LOC733293 partner and localizer of BRCA2 in Xenopus laevis

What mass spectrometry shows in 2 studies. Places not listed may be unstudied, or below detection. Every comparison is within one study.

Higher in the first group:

UV-C irradiated DNA vs untreated DNA — sperm chromatin re-isolated from Xenopus laevis egg extract — 1.7-fold (n=4)
UV-C (2000 J/m2) treated vs untreated sperm chromatin, both in mock-depleted extract — chromatin-bound proteins from sperm chromatin incubated in Xenopus laevis egg extract — quantified only in UV mock (n=4)

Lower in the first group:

Polk depletion vs mock depletion, on UV-C treated sperm chromatin — chromatin-bound proteins from sperm chromatin incubated in Xenopus laevis egg extract — 1.7-fold (n=4)